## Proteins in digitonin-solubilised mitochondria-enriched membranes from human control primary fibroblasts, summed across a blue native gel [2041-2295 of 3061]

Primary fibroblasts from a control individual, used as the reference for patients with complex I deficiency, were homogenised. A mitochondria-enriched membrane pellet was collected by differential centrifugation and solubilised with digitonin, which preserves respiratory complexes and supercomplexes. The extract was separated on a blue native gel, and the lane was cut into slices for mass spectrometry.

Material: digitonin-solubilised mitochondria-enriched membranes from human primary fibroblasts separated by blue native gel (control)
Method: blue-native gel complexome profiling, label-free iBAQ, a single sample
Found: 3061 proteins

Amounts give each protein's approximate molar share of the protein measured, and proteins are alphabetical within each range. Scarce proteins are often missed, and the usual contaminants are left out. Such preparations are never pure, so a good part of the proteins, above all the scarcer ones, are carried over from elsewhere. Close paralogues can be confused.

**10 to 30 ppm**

| gene | accession | protein name | usual location |
| --- | --- | --- | --- |
| ACE | P12821 | Angiotensin-converting enzyme | cell membrane and cytoplasm |
| AHCYL1/AHCYL2 | O43865 | S-adenosylhomocysteine hydrolase-like protein 1 | endoplasmic reticulum and cytoplasm |
| BLMH | Q13867 | Bleomycin hydrolase | cytoplasm and cytoplasmic granule |
| BUB3 | O43684 | Mitotic checkpoint protein BUB3 | nucleus and chromosome |
| CDC42EP1 | Q00587 | Cdc42 effector protein 1 | endomembrane system and cytoplasm |
| CERS5 | Q8N5B7 | Ceramide synthase 5 | endoplasmic reticulum |
| COMMD3 | Q9UBI1 | COMM domain-containing protein 3 | cytoplasm and nucleus |
| COMMD7 | Q86VX2 | COMM domain-containing protein 7 | cytoplasmic vesicle |
| CYBC1 | Q9BQA9 | Cytochrome b-245 chaperone 1 | endoplasmic reticulum |
| GLIPR1 | P48060 | Glioma pathogenesis-related protein 1 | membrane |
| GNS | P15586 | N-acetylglucosamine-6-sulfatase | lysosome |
| GPR89B/GPR89A | P0CG08 | Golgi pH regulator B | Golgi |
| HP1BP3 | Q5SSJ5 | Heterochromatin protein 1-binding protein 3 | nucleus and chromosome |
| IFT27 | Q9BW83 | Intraflagellar transport protein 27 homolog | cell projection and cilium |
| LUC7L2 | Q9Y383 | Putative RNA-binding protein Luc7-like 2 | nucleus and nucleoplasm |
| MACF1 | Q9UPN3 | Microtubule-actin cross-linking factor 1, isoforms 1/2/3/4/5 | cytoplasm and cytoskeleton |
| NAA15 | Q9BXJ9 | N-alpha-acetyltransferase 15, NatA auxiliary subunit | cytoplasm and nucleus |
| NARS2 | Q96I59 | Asparaginyl-tRNA synthetase | mitochondrion |
| NES | P48681 | Nestin |  |
| OSBP | P22059 | Oxysterol-binding protein 1 | cytoplasm and cytosol |
| PFDN6 | O15212 | Prefoldin subunit 6 |  |
| PIGR | P01833 | Polymeric immunoglobulin receptor | cell membrane and secreted |
| PLCD1 | P51178 | 1-phosphatidylinositol 4,5-bisphosphate phosphodiesterase delta-1 |  |
| PPIL3 | Q9H2H8 | Peptidyl-prolyl cis-trans isomerase-like 3 |  |
| PSMB9 | P28065 | Proteasome subunit beta type-9 | cytoplasm and nucleus |
| RABL3 | Q5HYI8 | Rab-like protein 3 |  |
| RANGAP1 | P46060 | Ran GTPase-activating protein 1 | cytoplasm and nucleus |
| RASA1 | P20936 | Ras GTPase-activating protein 1 | cytoplasm |
| RBBP9 | O75884 | Serine hydrolase RBBP9 |  |
| RRAGA | Q7L523 | Ras-related GTP-binding protein A | cytoplasm and nucleus |
| RTL8C/RTL8B | A6ZKI3 | Retrotransposon Gag-like protein 8C |  |
| SERPINB1 | P30740 | Leukocyte elastase inhibitor | secreted and cytoplasm |
| SLC2A3/SLC2A14 | P11169 | Solute carrier family 2, facilitated glucose transporter member 3 | cell membrane and perikaryon |
| SNAP29 | O95721 | Synaptosomal-associated protein 29 | cytoplasm and Golgi |
| STEAP1B/STEAP1 | Q6NZ63 | STEAP family member 1B | membrane |
| TPRG1L | Q5T0D9 | Tumor protein p63-regulated gene 1-like protein | cytoplasmic vesicle and secretory vesicle |
| WFS1 | O76024 | Wolframin | endoplasmic reticulum and cytoplasmic vesicle |

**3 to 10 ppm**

| symbol | accession | protein | usual location |
| --- | --- | --- | --- |
| ABCB8 | Q9NUT2 | Mitochondrial potassium channel ATP-binding subunit | mitochondrion |
| ABCC4 | O15439 | ATP-binding cassette sub-family C member 4 | basolateral cell membrane and apical cell membrane |
| ABCF2 | Q9UG63 | ATP-binding cassette sub-family F member 2 |  |
| ABHD12 | Q8N2K0 | Lysophosphatidylserine lipase ABHD12 | endoplasmic reticulum |
| ABHD16A | O95870 | Phosphatidylserine lipase ABHD16A | membrane |
| ACSF3 | Q4G176 | Malonate--CoA ligase ACSF3, mitochondrial | mitochondrion |
| ACTR1B | P42025 | Beta-centractin | cytoplasm and cytoskeleton |
| AGPAT1 | Q99943 | 1-acyl-sn-glycerol-3-phosphate acyltransferase alpha | endoplasmic reticulum |
| AHNAK2 | Q8IVF2 | Protein AHNAK2 | nucleus |
| ALAD | P13716 | Delta-aminolevulinic acid dehydratase | cytoplasm and cytosol |
| ALG11 | Q2TAA5 | GDP-Man:Man(3)GlcNAc(2)-PP-Dol alpha-1,2-mannosyltransferase | endoplasmic reticulum |
| APLP2 | Q06481 | Amyloid beta precursor like protein 2 | cell membrane and nucleus |
| APPL1 | Q9UKG1 | DCC-interacting protein 13-alpha | early endosome membrane and nucleus |
| ARG1 | P05089 | Arginase-1 | cytoplasm and cytoplasmic granule |
| ARHGEF17 | Q96PE2 | Rho guanine nucleotide exchange factor 17 |  |
| ARMCX1 | Q9P291 | Armadillo repeat-containing X-linked protein 1 | mitochondrion |
| ATP2C1 | P98194 | Calcium-transporting ATPase type 2C member 1 | Golgi |
| ATP6V0C | P27449 | V-type proton ATPase 16 kDa proteolipid subunit c | cytoplasmic vesicle and clathrin-coated vesicle membrane |
| ATP9A | O75110 | Probable phospholipid-transporting ATPase IIA | early endosome membrane and recycling endosome membrane |
| ATXN10 | Q9UBB4 | Ataxin-10 | cytoplasm and perinuclear region |
| BANF1 | O75531 | Barrier-to-autointegration factor | nucleus and chromosome |
| BCKDHA | P12694 | 2-oxoisovalerate dehydrogenase subunit alpha, mitochondrial | mitochondrion |
| BNIP1 | Q12981 | Vesicle transport protein SEC20 | endoplasmic reticulum and mitochondrion |
| BPIFA1 | Q9NP55 | BPI fold-containing family A member 1 | secreted |
| BPNT1 | O95861 | 3'(2'),5'-bisphosphate nucleotidase 1 |  |
| CAP2 | P40123 | Adenylyl cyclase-associated protein 2 | cell membrane |
| CCDC22 | O60826 | Coiled-coil domain-containing protein 22 | endosome and cytoplasm |
| CCS | O14618 | Copper chaperone for superoxide dismutase | cytoplasm |
| CDC42EP3 | Q9UKI2 | Cdc42 effector protein 3 | endomembrane system and cytoplasm |
| CDH2 | P19022 | Cadherin-2 | cell membrane and sarcolemma |
| CIAO1 | O76071 | Probable cytosolic iron-sulfur protein assembly protein CIAO1 | cytoplasm |
| CLN8 | Q9UBY8 | Protein CLN8 | endoplasmic reticulum |
| CLPX | O76031 | ATP-dependent clpX-like chaperone, mitochondrial | mitochondrion |
| CNPY3 | Q9BT09 | Protein canopy homolog 3 | endoplasmic reticulum |
| COA4 | Q9NYJ1 | Cytochrome c oxidase assembly factor 4 homolog, mitochondrial | mitochondrion |
| COG4 | Q9H9E3 | Conserved oligomeric Golgi complex subunit 4 | cytoplasm and cytosol |
| COL8A1 | P27658 | Collagen alpha-1(VIII) chain | secreted and extracellular space |
| COMMD10 | Q9Y6G5 | COMM domain-containing protein 10 | cytoplasm and nucleus |
| COMMD9 | Q9P000 | COMM domain-containing protein 9 | nucleus and cytoplasmic vesicle |
| COPS7B | Q9H9Q2 | COP9 signalosome complex subunit 7b | cytoplasm and nucleus |
| COPZ2 | Q9P299 | Coatomer subunit zeta-2 | cytoplasm and endoplasmic reticulum |
| COX11 | Q9Y6N1 | Cytochrome c oxidase assembly protein COX11, mitochondrial | mitochondrion |
| COX14 | Q96I36 | Cytochrome c oxidase assembly protein COX14 | mitochondrion |
| CRELD1 | Q96HD1 | Protein disulfide isomerase CRELD1 | membrane |
| CRELD2 | Q6UXH1 | Protein disulfide isomerase CRELD2 | endoplasmic reticulum |
| CRIM1 | Q9NZV1 | Cysteine-rich motor neuron 1 protein | secreted and cell membrane |
| CTPS1 | P17812 | CTP synthase 1 | cytoplasm and cytosol |
| CTSC | P53634 | Dipeptidyl peptidase 1 | lysosome |
| CUL5 | Q93034 | Cullin-5 | nucleus |
| DCXR | Q7Z4W1 | L-xylulose reductase | membrane |
| DESI2 | Q9BSY9 | Deubiquitinase DESI2 | cytoplasm |
| DHCR7 | Q9UBM7 | 7-dehydrocholesterol reductase | endoplasmic reticulum |
| DHTKD1 | Q96HY7 | 2-oxoadipate dehydrogenase complex component E1 | mitochondrion |
| DIAPH1 | O60610 | Protein diaphanous homolog 1 | cell membrane and cell projection |
| DLG1 | Q12959 | Disks large homolog 1 | cell membrane and basolateral cell membrane |
| DNAJC10 | Q8IXB1 | DnaJ homolog subfamily C member 10 | endoplasmic reticulum |
| DNAJC19 | Q96DA6 | Mitochondrial import inner membrane translocase subunit TIM14 | mitochondrion |
| DST | Q03001 | Dystonin | cytoplasm and cytoskeleton |
| EARS2 | Q5JPH6 | Nondiscriminating glutamyl-tRNA synthetase EARS2, mitochondrial | mitochondrion |
| EIF3J | O75822 | Eukaryotic translation initiation factor 3 subunit J | cytoplasm |
| EIPR1 | Q53HC9 | EARP and GARP complex-interacting protein 1 | Golgi |
| EOGT | Q5NDL2 | EGF domain-specific O-linked N-acetylglucosamine transferase | endoplasmic reticulum |
| EPN2 | O95208 | Epsin-2 | cytoplasm and cytoplasmic vesicle |
| ERAP1 | Q9NZ08 | Endoplasmic reticulum aminopeptidase 1 | endoplasmic reticulum |
| FAM8A1 | Q9UBU6 | Protein FAM8A1 | membrane |
| FECH | P22830 | Ferrochelatase, mitochondrial | mitochondrion |
| FKBP4 | Q02790 | Peptidyl-prolyl cis-trans isomerase FKBP4 | cytoplasm and cytosol |
| FLII | Q13045 | Protein flightless-1 homolog | nucleus and cytoplasm |
| FN3KRP | Q9HA64 | Ketosamine-3-kinase |  |
| FNTA | P49354 | Protein farnesyltransferase/geranylgeranyltransferase type-1 subunit alpha |  |
| FRMD6 | Q96NE9 | FERM domain-containing protein 6 | cytoplasm and cell membrane |
| FYCO1 | Q9BQS8 | FYVE and coiled-coil domain-containing protein 1 | cytoplasmic vesicle and autophagosome |
| GDE1 | Q9NZC3 | Glycerophosphodiester phosphodiesterase 1 | cell membrane and cytoplasmic vesicle membrane |
| GGCX | P38435 | Vitamin K-dependent gamma-carboxylase | endoplasmic reticulum |
| GLOD4 | Q9HC38 | Glyoxalase domain-containing protein 4 | mitochondrion |
| GNAI1 | P63096 | Guanine nucleotide-binding protein G(i) subunit alpha-1 | nucleus and cytoplasm |
| GOLGA3 | Q08378 | Golgin subfamily A member 3 | cytoplasm and Golgi |
| GOSR1 | O95249 | Golgi SNAP receptor complex member 1 | Golgi |
| GRIPAP1 | Q4V328 | GRIP1-associated protein 1 | early endosome membrane and recycling endosome membrane |
| HAX1 | O00165 | HCLS1-associated protein X-1 | mitochondrion and endoplasmic reticulum |
| HEXB | P07686 | Beta-hexosaminidase subunit beta | lysosome and cytoplasmic vesicle |
| HGSNAT | Q68CP4 | Heparan-alpha-glucosaminide N-acetyltransferase | lysosome |
| HNRNPM | P52272 | Heterogeneous nuclear ribonucleoprotein M | nucleus and nucleolus |
| HPRT1 | P00492 | Hypoxanthine-guanine phosphoribosyltransferase | cytoplasm |
| HSPA2 | P54652 | Heat shock-related 70 kDa protein 2 | cytoplasm and cytoskeleton |
| HSPBP1 | Q9NZL4 | Hsp70-binding protein 1 |  |
| HTRA2 | O43464 | Serine protease HTRA2, mitochondrial | mitochondrion and endoplasmic reticulum |
| IGF2R | P11717 | Cation-independent mannose-6-phosphate receptor | Golgi and endosome membrane |
| ILK | Q13418 | Scaffold protein ILK | cell junction and focal adhesion |
| INF2 | Q27J81 | Inverted formin-2 | cytoplasm and perinuclear region |
| ITFG1 | Q8TB96 | T-cell immunomodulatory protein | secreted and membrane |
| ITGA8 | P53708 | Integrin alpha-8 | membrane and cell membrane |
| ITGB5 | P18084 | Integrin beta-5 | cell membrane |
| JUP | P14923 | Junction plakoglobin | cell junction and adherens junction |
| KHDRBS1 | Q07666 | KH domain-containing, RNA-binding, signal transduction-associated protein 1 | nucleus and cytoplasm |
| KIAA2013 | Q8IYS2 | Uncharacterized protein KIAA2013 | membrane |
| KLC2 | Q9H0B6 | Kinesin light chain 2 | cytoplasm and cytoskeleton |
| LACTB2 | Q53H82 | Endoribonuclease LACTB2 | mitochondrion |
| LAMTOR4 | Q0VGL1 | Ragulator complex protein LAMTOR4 | lysosome |
| LAYN | Q6UX15 | Layilin | membrane |
| LCN2 | P80188 | Neutrophil gelatinase-associated lipocalin | secreted and cytoplasmic granule lumen |
| LGMN | Q99538 | Legumain | lysosome |
| LMNA | P02545 | Prelamin-A/C | nucleus and nucleoplasm |
| LPP | Q93052 | Lipoma-preferred partner | nucleus and cytoplasm |
| LPXN | O60711 | Leupaxin | cytoplasm and cell junction |
| MAGED2 | Q9UNF1 | Melanoma-associated antigen D2 |  |
| MAPK3 | P27361 | Mitogen-activated protein kinase 3 | cytoplasm and nucleus |
| MAT2B | Q9NZL9 | Methionine adenosyltransferase 2 subunit beta |  |
| MCTS1 | Q9ULC4 | Malignant T-cell-amplified sequence 1 | cytoplasm |
| ME1 | P48163 | NADP-dependent malic enzyme | cytoplasm |
| MICU1 | Q9BPX6 | Calcium uptake protein 1, mitochondrial | mitochondrion |
| MICU2 | Q8IYU8 | Calcium uptake protein 2, mitochondrial | mitochondrion |
| MROH1 | Q8NDA8 | Maestro heat-like repeat-containing protein family member 1 | lysosome |
| MTHFD2 | P13995 | Bifunctional methylenetetrahydrofolate dehydrogenase/cyclohydrolase, mitochondrial | mitochondrion |
| NAA10 | P41227 | N-alpha-acetyltransferase 10 | cytoplasm and nucleus |
| NDUFAF1 | Q9Y375 | Complex I intermediate-associated protein 30, mitochondrial | mitochondrion |
| NECAP2 | Q9NVZ3 | Adaptin ear-binding coat-associated protein 2 | cytoplasmic vesicle and clathrin-coated vesicle membrane |
| NECTIN2 | Q92692 | Nectin-2 | cell membrane |
| NECTIN3 | Q9NQS3 | Nectin-3 | cell membrane and postsynaptic cell membrane |
| NIF3L1 | Q9GZT8 | NIF3-like protein 1 | cytoplasm and nucleus |
| NOMO1 | Q15155 | BOS complex subunit NOMO1 | endoplasmic reticulum |
| NRDC | O43847 | Nardilysin | mitochondrion and cell projection |
| NSFL1C | Q9UNZ2 | NSFL1 cofactor p47 | nucleus and Golgi |
| ODR4 | Q5SWX8 | Protein odr-4 homolog | membrane |
| OGFOD3 | Q6PK18 | 2-oxoglutarate and iron-dependent oxygenase domain-containing protein 3 | membrane |
| OS9 | Q13438 | Protein OS-9 | endoplasmic reticulum |
| OXLD1 | Q5BKU9 | Oxidoreductase-like domain-containing protein 1 |  |
| OXSM | Q9NWU1 | 3-oxoacyl-[acyl-carrier-protein] synthase, mitochondrial | mitochondrion |
| OXSR1 | O95747 | Serine/threonine-protein kinase OSR1 | cytoplasm |
| PALM2AKAP2 | Q9Y2D5 | PALM2-AKAP2 fusion protein | apical cell membrane |
| PAM | P19021 | Peptidyl-glycine alpha-amidating monooxygenase | cytoplasmic vesicle and secretory vesicle membrane |
| PEX13 | Q92968 | Peroxisomal membrane protein PEX13 | peroxisome |
| PGM1 | P36871 | Phosphoglucomutase-1 | cytoplasm |
| PHLDA3 | Q9Y5J5 | Pleckstrin homology-like domain family A member 3 | cytoplasm and membrane |
| PLCB3 | Q01970 | 1-phosphatidylinositol 4,5-bisphosphate phosphodiesterase beta-3 | cytoplasm and membrane |
| PNPO | Q9NVS9 | Pyridoxine-5'-phosphate oxidase |  |
| PPP1R12A | O14974 | Protein phosphatase 1 regulatory subunit 12A | cytoplasm and cytoskeleton |
| PPP3R1 | P63098 | Calcineurin subunit B type 1 | cytoplasm and cytosol |
| PPP4R1 | Q8TF05 | Serine/threonine-protein phosphatase 4 regulatory subunit 1 |  |
| PREP | P48147 | Prolyl endopeptidase | cytoplasm |
| PRKDC | P78527 | DNA-dependent protein kinase catalytic subunit | nucleus and nucleolus |
| PRNP | P04156 | Major prion protein | cell membrane and Golgi |
| PRR4 | Q16378 | Proline-rich protein 4 | secreted |
| PSME3 | P61289 | Proteasome activator complex subunit 3 | nucleus and cytoplasm |
| PTPA | Q15257 | Serine/threonine-protein phosphatase 2A activator | cytoplasm and nucleus |
| PTPN9 | P43378 | Tyrosine-protein phosphatase non-receptor type 9 | cytoplasm |
| PUS1 | Q9Y606 | Pseudouridylate synthase 1 homolog | mitochondrion and nucleus |
| PYURF | Q96I23 | Protein preY, mitochondrial | mitochondrion |
| RAB11FIP5 | Q9BXF6 | Rab11 family-interacting protein 5 | cytoplasm and recycling endosome membrane |
| RAB27A | P51159 | Ras-related protein Rab-27A | membrane and melanosome |
| RAB2B | Q8WUD1 | Ras-related protein Rab-2B | cell membrane and endoplasmic reticulum |
| RAB3GAP2 | Q9H2M9 | Rab3 GTPase-activating protein non-catalytic subunit | cytoplasm and endoplasmic reticulum |
| RABGGTB | P53611 | Geranylgeranyl transferase type-2 subunit beta |  |
| RETSAT | Q6NUM9 | All-trans-retinol 13,14-reductase | endoplasmic reticulum |
| RFTN1 | Q14699 | Raftlin | cell membrane and cytoplasm |
| RO60 | P10155 | RNA-binding protein RO60 | cytoplasm |
| SERPINB2 | P05120 | Plasminogen activator inhibitor 2 | cytoplasm and secreted |
| SF1 | Q15637 | Splicing factor 1 | nucleus |
| SFN | P31947 | 14-3-3 protein sigma | cytoplasm and nucleus |
| SH2D4A | Q9H788 | SH2 domain-containing protein 4A | cytoplasm |
| SIL1 | Q9H173 | Nucleotide exchange factor SIL1 | endoplasmic reticulum |
| SKIC8 | Q9GZS3 | Superkiller complex protein 8 | nucleus and cytoplasm |
| SLC25A40 | Q8TBP6 | Mitochondrial glutathione transporter SLC25A40 | mitochondrion |
| SLC39A11 | Q8N1S5 | Zinc transporter ZIP11 | cell membrane and nucleus |
| SLC4A2 | P04920 | Anion exchange protein 2 | apical cell membrane and basolateral cell membrane |
| SLC9A6 | Q92581 | Sodium/hydrogen exchanger 6 | endosome membrane and recycling endosome membrane |
| SLC9B2 | Q86UD5 | Sodium/hydrogen exchanger 9B2 | cell membrane and mitochondrion |
| SMARCD1 | Q96GM5 | SWI/SNF-related matrix-associated actin-dependent regulator of chromatin subfamily D member 1 | nucleus |
| SMPD1 | P17405 | Sphingomyelin phosphodiesterase | lysosome and lipid droplet |
| SNX27 | Q96L92 | Sorting nexin-27 | early endosome membrane and cytoplasm |
| SORD | Q00796 | Sorbitol dehydrogenase | mitochondrion and cell projection |
| SPPL2A | Q8TCT8 | Signal peptide peptidase-like 2A | late endosome membrane and lysosome |
| SPTBN1 | Q01082 | Spectrin beta chain, non-erythrocytic 1 | cytoplasm and cytoskeleton |
| SRC | P12931 | Proto-oncogene tyrosine-protein kinase Src | cell membrane and mitochondrion |
| SRP72 | O76094 | Signal recognition particle subunit SRP72 | cytoplasm and endoplasmic reticulum |
| STAM2 | O75886 | Signal transducing adapter molecule 2 | cytoplasm and early endosome membrane |
| STAT3 | P40763 | Signal transducer and activator of transcription 3 | cytoplasm and nucleus |
| STK25/STK26 | O00506 | Serine/threonine-protein kinase 25 | cytoplasm and Golgi |
| STUB1 | Q9UNE7 | E3 ubiquitin-protein ligase CHIP | cytoplasm and nucleus |
| STXBP1 | P61764 | Syntaxin-binding protein 1 | cytoplasm and cytosol |
| SYNC | Q9H7C4 | Syncoilin | cytoplasm and perinuclear region |
| SYVN1 | Q86TM6 | E3 ubiquitin-protein ligase synoviolin | endoplasmic reticulum |
| TBCD | Q9BTW9 | Tubulin-specific chaperone D | cell junction and tight junction |
| TCF25 | Q9BQ70 | Ribosome quality control complex subunit TCF25 | nucleus and cytoplasm |
| TES | Q9UGI8 | Testin | cytoplasm and cell junction |
| THBS2 | P35442 | Thrombospondin-2 |  |
| TIPRL | O75663 | TIP41-like protein | cytoplasm |
| TLN2 | Q9Y4G6 | Talin-2 | cytoplasm and cell junction |
| TMEM106B | Q9NUM4 | Transmembrane protein 106B | late endosome membrane and lysosome |
| TMEM120A | Q9BXJ8 | Transmembrane protein 120A | cell membrane and nucleus |
| TMEM126B | Q8IUX1 | Complex I assembly factor TMEM126B, mitochondrial | mitochondrion |
| TOMM40L | Q969M1 | Mitochondrial import receptor subunit TOM40B | mitochondrion |
| TOR1AIP1 | Q5JTV8 | Torsin-1A-interacting protein 1 | nucleus |
| TP53I3 | Q53FA7 | Quinone oxidoreductase PIG3 |  |
| TPMT | P51580 | Thiopurine S-methyltransferase | cytoplasm |
| TRAPPC3 | O43617 | Trafficking protein particle complex subunit 3 | Golgi and endoplasmic reticulum |
| TRIOBP | Q9H2D6 | TRIO and F-actin-binding protein | nucleus and cytoplasm |
| TRMT61B | Q9BVS5 | tRNA (adenine(58)-N(1))-methyltransferase, mitochondrial | mitochondrion |
| TRPM4 | Q8TD43 | Transient receptor potential cation channel subfamily M member 4 | cell membrane and endoplasmic reticulum |
| TXNDC15 | Q96J42 | Thioredoxin domain-containing protein 15 | cell projection and cilium membrane |
| UBA2 | Q9UBT2 | SUMO-activating enzyme subunit 2 | cytoplasm and nucleus |
| UBE2Z | Q9H832 | Ubiquitin-conjugating enzyme E2 Z | cytoplasm and nucleus |
| UBE4A | Q14139 | Ubiquitin conjugation factor E4 A | cytoplasm |
| UBL3 | O95164 | Ubiquitin-like protein 3 | cell membrane |
| UBXN1 | Q04323 | UBX domain-containing protein 1 | cytoplasm |
| UBXN6 | Q9BZV1 | UBX domain-containing protein 6 | cytoplasm and cytosol |
| UFD1 | Q92890 | Ubiquitin recognition factor in ER-associated degradation protein 1 | nucleus and cytoplasm |
| UFSP2 | Q9NUQ7 | Ufm1-specific protease 2 | endoplasmic reticulum and cytoplasm |
| UMPS | P11172 | Uridine 5'-monophosphate synthase |  |
| UPF1 | Q92900 | Regulator of nonsense transcripts 1 | cytoplasm and p-body |
| USP9X | Q93008 | Ubiquitin carboxyl-terminal hydrolase 9X | cytoplasm and cytosol |
| VARS1 | P26640 | Valine--tRNA ligase |  |
| VMA12 | Q8N511 | Vacuolar ATPase assembly protein VMA12 | cytoplasmic vesicle and copi-coated vesicle membrane |
| VMA22 | Q96NT0 | Vacuolar ATPase assembly protein VMA22 | endosome and lysosome |
| VPS26C | O14972 | Vacuolar protein sorting-associated protein 26C | endosome |
| VTA1 | Q9NP79 | Vacuolar protein sorting-associated protein VTA1 homolog | cytoplasm and endosome membrane |
| XPO1 | O14980 | Exportin-1 | cytoplasm and nucleus |
| YME1L1 | Q96TA2 | ATP-dependent zinc metalloprotease YME1L1 | mitochondrion |